**Acylphosphatase-1 (ACYP1) in Homo sapiens (entries 1 to 204 of 613)**

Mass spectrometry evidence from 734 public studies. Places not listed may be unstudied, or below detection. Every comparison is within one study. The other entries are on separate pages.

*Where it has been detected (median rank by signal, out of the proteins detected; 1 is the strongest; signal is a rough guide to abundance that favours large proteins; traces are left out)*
  neurons — rank 510 of 5800 (1 study)
  iPSC-derived midbrain dopaminergic neurons — rank 570 of 6800 (2 studies, 250 to 890)
  PeTa cells — rank 440 of 3700 (1 study)
  COR-L24 cells — rank 740 of 8500 (1 study)
  double-positive cells — rank 630 of 5800 (1 study)
  HMy2.C1R cells — rank 780 of 7700 (1 study)
  motor cortex — rank 540 of 3000 (1 study)
  telencephalic organoids — rank 750 of 5900 (1 study)
  mammary xenograft tumor (Homo sapiens with Mus musculus) — rank 910 of 8100 (1 study)
  medial ganglionic eminence — rank 290 of 760 (1 study)
  WaGa cells (Homo sapiens with Merkel cell polyomavirus) — rank 700 of 4200 (1 study)
  blood serum — rank 410 of 1300 (1 study)
  skeletal muscle interstitial fluid — rank 240 of 380 (1 study)
  subplate — rank 360 of 830 (1 study)
  iPSC-derived dopaminergic neurons — rank 1200 of 8800 (1 study)
  teratoma — rank 780 of 3400 (1 study)
  Merkel cell carcinoma xenograft tumor (Homo sapiens with Mus musculus) — rank 1400 of 11000 (1 study)
  red blood cells — rank 380 of 800 (2 studies, 330 to 420)
  cerebellar white matter — rank 410 of 890 (1 study)
  bronchoalveolar lavage fluid — rank 630 of 1900 (2 studies, 530 to 720)
  CA1 region of hippocampus — rank 1100 of 5300 (1 study)
  lateral ganglionic eminence — rank 410 of 770 (1 study)
  lymphoma cell lines — rank 1500 of 9100 (1 study)
  temporal lobe — rank 990 of 3800 (1 study)
  medulla oblongata — rank 890 of 2900 (1 study)
  dorsal subventricular zone — rank 460 of 770 (1 study)
  NCI-H2030 cells — rank 1200 of 5600 (2 studies, 1000 to 1500)
  colon cancer cells — rank 1300 of 6100 (1 study)
  prostate cancer cells — rank 1700 of 9600 (1 study)
  mobilized peripheral blood CD34+ cells — rank 1500 of 8300 (1 study)
  frontal cortex — rank 1000 of 3700 (5 studies, 700 to 2300)
  parietal cortex — rank 1100 of 3700 (1 study)
  SupT1 cells — rank 860 of 2300 (1 study)
  neural progenitor cells — rank 1400 of 5700 (5 studies, 650 to 2400)
  MKL-1 cells (Homo sapiens with Merkel cell polyomavirus) — rank 1100 of 3900 (1 study)
  NCI-H660 cells — rank 1800 of 9500 (1 study)
  CD4+ T cells — rank 1600 of 7700 (3 studies, 1100 to 4800)
  midbrain organoids — rank 930 of 2500 (1 study)
  HEK293 Flp-In cells — rank 1700 of 8400 (1 study)
  GSC456 glioblastoma stem cells — rank 1600 of 7000 (1 study)
  striatum — rank 560 of 840 (1 study)
  brain organoids (Homo sapiens with Oropouche virus) — rank 1400 of 5200 (1 study)
  differentiated neurons — rank 1100 of 3200 (1 study)
  cerebral organoids — rank 1500 of 5700 (8 studies, middle half 1300 to 1700)
  SaOS-2 cells — rank 1400 of 5400 (2 studies, 760 to 2100)
  occipital cortex — rank 1200 of 3800 (1 study)
  Flp-In T-REx 293 cells — rank 1800 of 8300 (1 study)
  2-cell embryo — rank 1500 of 6100 (1 study)
  H460 cells — rank 1600 of 6500 (1 study)
  spinal cord — rank 560 of 820 (1 study)
  Jurkat cells — rank 1500 of 5900 (18 studies, middle half 1300 to 1900)
  reticulocytes — rank 680 of 1200 (1 study)
  OPM-2 cells — rank 1800 of 8100 (1 study)
  intrahepatic cholangiocarcinoma cell lines — rank 1000 of 2700 (1 study)
  leukemic stem/progenitor cells — rank 1800 of 7800 (1 study)
  HT-29 cells — rank 1900 of 8300 (4 studies, 290 to 3700)
  MOLT-4 cells — rank 1600 of 6100 (1 study)
  brain endothelial cells — rank 1900 of 8500 (1 study)
  medulloblastoma tumor — rank 1900 of 8300 (1 study)
  brain — rank 1500 of 4900 (4 studies, 860 to 2800)
  testis — rank 1600 of 5700 (1 study)
  medulloblastoma — rank 1900 of 7700 (2 studies, 1800 to 1900)
  PSN1 cells — rank 2000 of 8900 (1 study)
  patient-derived glioblastoma cells — rank 1400 of 4100 (1 study)
  jejunal enteroids — rank 1800 of 6700 (1 study)
  lung endothelial cells — rank 2000 of 8500 (1 study)
  LP-1 cells — rank 2000 of 8100 (1 study)
  dorsolateral prefrontal cortex — rank 1200 of 2800 (1 study)
  MFM223 and MDA-MB-231 cells — rank 1900 of 6900 (1 study)
  endometrium — rank 1400 of 4000 (1 study)
  IMR-32 cells — rank 1300 of 3200 (1 study)
  pheochromocytoma cells — rank 1400 of 3600 (1 study)
  stem cell-derived cerebral organoids — rank 1700 of 5600 (1 study)
  aortic endothelial cells — rank 2100 of 8600 (1 study)
  EBC-1 cells — rank 1900 of 7100 (1 study)
  pancreatic cancer cell lines — rank 1300 of 3500 (1 study)
  kidney endothelial cells — rank 2100 of 8500 (1 study)
  OV81.2 cells — rank 1900 of 7200 (1 study)
  iPSC-derived cardiomyocytes — rank 1800 of 6100 (6 studies, 860 to 4600)
  iPSC-derived retinal pigment epithelium — rank 2000 of 7600 (1 study)
  KM12 cells — rank 1900 of 6700 (1 study)
  Ramos cells — rank 1600 of 4500 (5 studies, 1000 to 2500)
  coronary artery endothelial cells — rank 1600 of 4700 (3 studies, 1500 to 2900)
  induced neurons — rank 1800 of 5900 (5 studies, 1400 to 3900)
  iPSC-derived cortical neurons — rank 1700 of 5500 (2 studies, 1100 to 2400)
  prostate — rank 1200 of 2500 (1 study)
  differentiated neural progenitor cells — rank 1800 of 5900 (1 study)
  T cells — rank 1400 of 3300 (4 studies, 950 to 2600)
  neuroepithelial stem cells — rank 1400 of 3200 (1 study)
  A431 cells — rank 2100 of 7900 (3 studies, 1800 to 4500)
  H1299 cells — rank 2100 of 7300 (3 studies, 1700 to 2700)
  HMEC-1 cells — rank 1400 of 3300 (1 study)
  cortical neurons — rank 1100 of 2200 (1 study)
  cerebral cortex — rank 1600 of 4600 (6 studies, 490 to 2300)
  astrocytes — rank 1200 of 2400 (1 study)
  LPS141 cells — rank 2000 of 6600 (1 study)
  A2780 cells — rank 2100 of 7300 (3 studies, 1200 to 2300)
  SW480 cells — rank 2100 of 7400 (6 studies, 1100 to 3700)
  blood platelets — rank 1500 of 3700 (2 studies, 1300 to 1800)
  HEK293 cells — rank 2100 of 6600 (35 studies, middle half 1800 to 2900)
  Panc 10.05 cells — rank 1900 of 5500 (1 study)
  K562 cells — rank 2000 of 6200 (18 studies, middle half 1600 to 2700)
  pancreatic cancer cells — rank 2100 of 7000 (2 studies, 1900 to 2400)
  cerebellum — rank 1600 of 3700 (4 studies, 1400 to 2500)
  SW1463 cells — rank 2400 of 8600 (1 study)
  liver endothelial cells — rank 2300 of 8400 (1 study)
  colorectal cancer organoids — rank 2000 of 6300 (2 studies, 1400 to 2700)
  KM12SM cells — rank 2100 of 6700 (1 study)
  BT-549 cells — rank 2000 of 5900 (4 studies, 1200 to 2400)
  hippocampus — rank 1700 of 4200 (3 studies, 870 to 2200)
  substantia nigra — rank 1800 of 5000 (2 studies)
  NCI-H1975 cells — rank 2300 of 7900 (1 study)
  kidney organoids — rank 1500 of 3500 (1 study)
  A431/CCKBR cells — rank 1500 of 3500 (1 study)
  EA.hy926 cells — rank 2300 of 7900 (2 studies, 1900 to 2700)
  iPSC-derived midbrain progenitor cells — rank 2100 of 6700 (1 study)
  prefrontal cortex — rank 1900 of 5100 (2 studies, 590 to 3200)
  MDA-MB-231-LM2 cells — rank 2000 of 5600 (1 study)
  HCC1937 cells — rank 1700 of 4100 (1 study)
  VL-17A cells — rank 2100 of 6100 (1 study)
  chronic lymphocytic leukemia cells — rank 1700 of 4000 (2 studies, 1400 to 2000)
  LNCaP-abl cells — rank 1200 of 1900 (1 study)
  Capan-2 cells — rank 1900 of 4900 (1 study)
  skeletal muscle myotubes — rank 1600 of 3600 (1 study)
  sperm — rank 1400 of 2600 (5 studies, 550 to 5300)
  K029A cells — rank 2200 of 6600 (1 study)
  MV4-11 cells — rank 2200 of 6300 (6 studies, 1900 to 3500)
  myocardium — rank 2100 of 6000 (1 study)
  cortical organoids — rank 1900 of 4900 (3 studies, 1400 to 2000)
  diffuse intrinsic pontine glioma cells — rank 1700 of 3800 (1 study)
  cardiac organoids — rank 2000 of 5200 (2 studies, 1700 to 2300)
  A549 cells (Homo sapiens with Severe acute respiratory syndrome coronavirus 2) — rank 2100 of 6000 (2 studies, 1900 to 2400)
  blood outgrowth endothelial cells — rank 2500 of 8300 (1 study)
  OMM2.5 cells — rank 1600 of 3400 (1 study)
  SH-SY5Y cells — rank 2400 of 7500 (13 studies, middle half 2000 to 2900)
  pancreatic ductal adenocarcinoma xenograft (Homo sapiens with Mus musculus) — rank 1500 of 2800 (1 study)
  cultured adipocytes — rank 2200 of 6000 (1 study)
  NALM-6 cells — rank 2500 of 8100 (1 study)
  gingival fibroblasts (Homo sapiens with Human alphaherpesvirus 1) — rank 2000 of 5200 (1 study)
  Ewing sarcoma xenograft tumors (Homo sapiens with Mus musculus) — rank 2100 of 5600 (1 study)
  entorhinal cortex — rank 2000 of 4800 (1 study)
  CD4+CCR6+ T cells — rank 2000 of 5000 (1 study)
  Ishikawa cells — rank 2100 of 5400 (2 studies, 2000 to 2200)
  IMR-90 cells — rank 2500 of 7500 (1 study)
  prostate cancer organoids — rank 2400 of 7100 (1 study)
  neutrophils — rank 1500 of 2900 (3 studies, 1500 to 2000)
  HEK293A cells — rank 1900 of 4400 (1 study)
  DLD-1 cells — rank 2300 of 6600 (5 studies, 2000 to 2700)
  HEK293T cells — rank 2200 of 5700 (33 studies, middle half 1700 to 2900)
  germinal vesicle oocytes — rank 2200 of 6000 (1 study)
  SEM cells — rank 2600 of 8100 (1 study)
  imBMEP-A cells — rank 1700 of 3500 (1 study)
  adrenal gland — rank 2300 of 6300 (3 studies, 1900 to 2300)
  SW620 cells — rank 2400 of 6800 (3 studies, 2400 to 3200)
  CFPAC-1 cells — rank 1300 of 2100 (1 study)
  peripheral blood mononuclear cells — rank 2300 of 6100 (4 studies, 1500 to 2800)
  SeAx cells — rank 1700 of 3500 (1 study)
  air-liquid interface bronchial epithelial cultures (Homo sapiens with Rhinovirus C) — rank 1300 of 1900 (1 study)
  synovial membrane — rank 2500 of 7000 (1 study)
  iPSC-derived neuronal cells — rank 2600 of 7600 (1 study)
  internal thoracic artery endothelial cells — rank 1600 of 3000 (1 study)
  retinal pigment epithelium — rank 2500 of 7100 (1 study)
  cardiac endothelial cells — rank 2700 of 8400 (1 study)
  temporal cortex — rank 2100 of 4800 (2 studies, 1200 to 3000)
  perirhinal cortex — rank 2100 of 4900 (1 study)
  MDA-MB-415 cells — rank 1900 of 4000 (1 study)
  A549-hACE2 cells (Homo sapiens with Severe acute respiratory syndrome coronavirus 2) — rank 2500 of 6700 (1 study)
  articular chondrocytes — rank 2600 of 7200 (1 study)
  skin — rank 2200 of 5300 (2 studies, 1900 to 2500)
  epidermis — rank 1500 of 2600 (1 study)
  DAOY cells — rank 2300 of 5900 (2 studies, 2100 to 2500)
  meninges — rank 1700 of 3100 (1 study)
  MDA-MB-231 cells — rank 2200 of 5000 (24 studies, middle half 1800 to 2600)
  NLF cells — rank 1800 of 3600 (1 study)
  melanoma — rank 2600 of 7300 (3 studies, 1700 to 4400)
  skeletal muscle — rank 2100 of 4400 (4 studies, 1300 to 3500)
  A549-hACE2 cells — rank 2500 of 6700 (1 study)
  meningioma — rank 1400 of 2100 (1 study)
  pluripotent stem cell-derived neurons — rank 2000 of 4100 (1 study)
  platelets — rank 1800 of 3500 (3 studies, 1300 to 2200)
  T-ALL cells — rank 2700 of 7500 (1 study)
  AC16 cells (Homo sapiens with Severe acute respiratory syndrome coronavirus 2) — rank 2100 of 4400 (1 study)
  activated CD4+ T cells — rank 1800 of 3400 (1 study)
  iPSC-derived neurons — rank 2600 of 6900 (5 studies, 1500 to 4600)
  22Rv1 cells — rank 2400 of 6000 (5 studies, 1200 to 3500)
  RPMI-8226 cells — rank 2500 of 6200 (2 studies, 1700 to 3300)
  PC-3 cells — rank 2800 of 7500 (4 studies, 2300 to 4600)
  SK-MEL-147 cells — rank 2800 of 8000 (1 study)
  anus — rank 1600 of 2600 (1 study)
  MM.1S cells — rank 2400 of 5600 (8 studies, middle half 2100 to 3400)
  GP2d cells — rank 2500 of 6200 (1 study)
  osteosarcoma cells — rank 2700 of 7100 (1 study)
  KARPAS-45 cells — rank 1900 of 3400 (1 study)
  OECM-1 cells — rank 2600 of 6700 (1 study)
  AC16 cells — rank 2600 of 6500 (2 studies, 1400 to 3900)
  Purkinje cells — rank 1900 of 3400 (1 study)
  rectal cancer — rank 2100 of 4000 (1 study)
  hippocampal graft (Homo sapiens with Mus musculus) — rank 2900 of 7600 (1 study)
  HUVEC — rank 2700 of 6500 (5 studies, 1400 to 3400)
  U-87 MG cells — rank 2800 of 7400 (3 studies, 1500 to 4100)
  LN-18 cells — rank 1600 of 2300 (1 study)
  Ewing sarcoma cells — rank 2800 of 7300 (1 study)
  HCT116 cells — rank 2600 of 5900 (26 studies, middle half 2100 to 3000)
  KM12C cells — rank 2700 of 6800 (1 study)